== Proteins of cultured Mycoplasma hyopneumoniae strain 7448 under control conditions ==

Mycoplasma hyopneumoniae is a wall-less bacterium with a very small genome that colonises the pig airway and causes porcine enzootic pneumonia. Strain 7448 is a pathogenic isolate. Here whole cells were grown in culture without stress, as the reference condition for an experiment on heat and oxidative stress.

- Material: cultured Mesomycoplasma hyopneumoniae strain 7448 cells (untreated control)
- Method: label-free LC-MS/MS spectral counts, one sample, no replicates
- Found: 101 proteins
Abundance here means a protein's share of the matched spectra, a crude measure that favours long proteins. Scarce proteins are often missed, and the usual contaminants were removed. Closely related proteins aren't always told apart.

1. P65 – Chaperone protein DnaK: 14%
2. tuf – Elongation factor Tu: 4.7%
3. FEF30_03070 – Oxidoreductase: 4.3%
4. Q71A34 – p216 surface protein: 4.1%
5. fusA – Elongation factor G: 3.7%
6. pdhB – Pyruvate dehydrogenase E1 component subunit beta: 2.8%
7. nox – NADH oxidase: 2.2%
8. FEF30_01415 – Adhesin: 2.2%
9. pdhA – Pyruvate dehydrogenase E1 component subunit alpha: 2.1%
10. FEF30_00260 – Oxidoreductase: 2%
11. trxA – Thioredoxin: 1.9%
12. FEF30_00255 – PB1 domain-containing protein: 1.9%
13. p46 – 46 kDa surface antigen: 1.9%
14. rplB – Large ribosomal subunit protein uL2: 1.9%
15. rplC – Large ribosomal subunit protein uL3: 1.8%
16. ldh – L-lactate dehydrogenase: 1.6%
17. rpsD – Small ribosomal subunit protein uS4: 1.6%
18. O30643 – Prolipoprotein p65: 1.3%
19. rpoB – DNA-directed RNA polymerase subunit beta: 1.2%
20. FEF30_03115 – Dihydrolipoamide acetyltransferase: 1.2%
21. P102 – p102: 1.1%
22. eno – Enolase: 1%
23. FEF30_03130 – Phosphate acetyltransferase: 0.96%
24. rpoC – DNA-directed RNA polymerase subunit beta': 0.96%
25. rpoA – DNA-directed RNA polymerase subunit alpha: 0.96%
26. dnaJ – Chaperone protein DnaJ: 0.89%
27. rplR – Large ribosomal subunit protein uL18: 0.89%
28. ihfB – Viral histone-like protein: 0.89%
29. ulaB – Ascorbate-specific PTS system EIIB component: 0.89%
30. pfkA – ATP-dependent 6-phosphofructokinase: 0.81%
31. rplW – Large ribosomal subunit protein uL23: 0.81%
32. lpdA – Dihydrolipoyl dehydrogenase: 0.81%
33. tkt – transketolase: 0.74%
34. FEF30_02980 – F0F1 ATP synthase subunit beta: 0.74%
35. FEF30_03065 – Cell surface protein: 0.74%
36. gap – Glyceraldehyde-3-phosphate dehydrogenase: 0.74%
37. rplN – Large ribosomal subunit protein uL14: 0.74%
38. FEF30_01060 – M42 family metallopeptidase: 0.67%
39. ackA – Acetate kinase: 0.67%
40. rplO – Large ribosomal subunit protein uL15: 0.67%
41. lon – Lon protease: 0.59%
42. rbsB – Ribose import binding protein RbsB: 0.59%
43. rpsK – Small ribosomal subunit protein uS11: 0.59%
44. rpsL – Small ribosomal subunit protein uS12: 0.59%
45. FEF30_02810 – DUF1410 domain-containing protein: 0.59%
46. FEF30_02430 – Lppt protein: 0.59%
47. rpsE – Small ribosomal subunit protein uS5: 0.59%
48. rplK – Large ribosomal subunit protein uL11: 0.59%
49. FEF30_03665 – DUF31 domain-containing protein: 0.59%
50. rpsQ – Small ribosomal subunit protein uS17: 0.52%
51. Q9KGY0 – p110 membrane protein: 0.52%
52. tpx – Peroxiredoxin: 0.52%
53. prfA – Peptide chain release factor 1: 0.52%
54. FEF30_01325 – 50S ribosomal protein L6: 0.52%
55. rpsB – Small ribosomal subunit protein uS2: 0.52%
56. FEF30_00040 – DUF31 domain-containing protein: 0.44%
57. rpsG – Small ribosomal subunit protein uS7: 0.44%
58. rpmA – Large ribosomal subunit protein bL27: 0.44%
59. rpsF – Small ribosomal subunit protein bS6: 0.44%
60. FEF30_02805 – Uncharacterized protein: 0.44%
61. FEF30_02985 – ATP F0F1 synthase subunit alpha: 0.44%
62. tig – Trigger factor: 0.44%
63. rpsH – Small ribosomal subunit protein uS8: 0.44%
64. rpsI – Small ribosomal subunit protein uS9: 0.44%
65. tmpC – Membrane lipoprotein TmpC: 0.37%
66. ptsH – HPr family phosphocarrier protein: 0.37%
67. trpS – Tryptophan--tRNA ligase: 0.37%
68. tpiA – Triosephosphate isomerase: 0.37%
69. hflB – ATP-dependent zinc metalloprotease FtsH: 0.37%
70. apt – Adenine phosphoribosyltransferase: 0.37%
71. rplD – Large ribosomal subunit protein uL4: 0.37%
72. p146 – p146 adhesin like-protein: 0.37%
73. trxB – FAD-dependent oxidoreductase: 0.37%
74. iolA – methylmalonate-semialdehyde dehydrogenase (CoA acylating): 0.3%
75. rpsT – Small ribosomal subunit protein bS20: 0.3%
76. FEF30_02455 – Phosphotriesterase: 0.3%
77. rplM – Large ribosomal subunit protein uL13: 0.3%
78. FEF30_02435 – P97/LppS family protein: 0.3%
79. rpmC – Large ribosomal subunit protein uL29: 0.3%
80. rplU – Large ribosomal subunit protein bL21: 0.3%
81. fba – Class II fructose-1,6-bisphosphate aldolase: 0.3%
82. rpsO – Small ribosomal subunit protein uS15: 0.3%
83. pyk – Pyruvate kinase: 0.3%
84. nrdE1 – Ribonucleoside-diphosphate reductase: 0.3%
85. rplC_1 – 50S ribosomal protein L3: 0.3%
86. rpsP – Small ribosomal subunit protein bS16: 0.3%
87. nusA – Transcription termination/antitermination protein NusA: 0.3%
88. rplX – Large ribosomal subunit protein uL24: 0.3%
89. tabA – Toxin-antitoxin biofilm protein TabA: 0.3%
90. frr – Ribosome-recycling factor: 0.3%
91. FEF30_01695 – DJ-1 family protein: 0.22%
92. rpsR – Small ribosomal subunit protein bS18: 0.22%
93. FEF30_00085 – Bifunctional metallophosphatase/5'-nucleotidase: 0.22%
94. clpB1 – Chaperone protein ClpB 1: 0.22%
95. rplE – Large ribosomal subunit protein uL5: 0.22%
96. deoB – Phosphopentomutase: 0.22%
97. rplL – Large ribosomal subunit protein bL12: 0.22%
98. FEF30_01080 – Alpha/beta hydrolase: 0.22%
99. FEF30_03220 – Uracil phosphoribosyltransferase: 0.22%
100. FEF30_00380 – Ribonuclease J: 0.22%
101. FEF30_00760 – Thymidine phosphorylase: 0.22%

The chaperone DnaK heads the list, followed by translation elongation factors and the pyruvate dehydrogenase complex, which fits a glycolytic, fermentative organism. Several surface adhesins and lipoproteins known as virulence-related antigens rank high, including p216, p102, p65 and the 46 kDa surface antigen; the p146 adhesin-like protein is also detected, at lower abundance. Thioredoxin and NADH oxidase, both involved in redox balance, are also among the more abundant proteins. Values are each protein's share of the sample's spectra, not absolute amounts.